Title: Schizosaccharomyces pombe SPBC19F8.03c – ENTH domain-containing protein C19F8.03c [O60167]

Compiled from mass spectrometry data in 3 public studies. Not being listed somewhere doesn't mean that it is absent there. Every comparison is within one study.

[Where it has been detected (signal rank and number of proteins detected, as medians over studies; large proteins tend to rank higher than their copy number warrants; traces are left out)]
- cultured cells  #1800 of 3600 (1 study)

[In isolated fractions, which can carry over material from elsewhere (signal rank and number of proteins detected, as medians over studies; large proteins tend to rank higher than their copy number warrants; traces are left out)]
- cultured cells, culture medium  #440 of 2800 (1 study)

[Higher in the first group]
- phosphate-free medium for 24 h vs before starvation — Schizosaccharomyces pombe whole-cell lysates — 1.3x

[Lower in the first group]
- phosphate starvation for 12 h vs phosphate-replete medium — culture medium of Schizosaccharomyces pombe cells grown in defined synthetic medium for 12 h — 1.6x (n=3)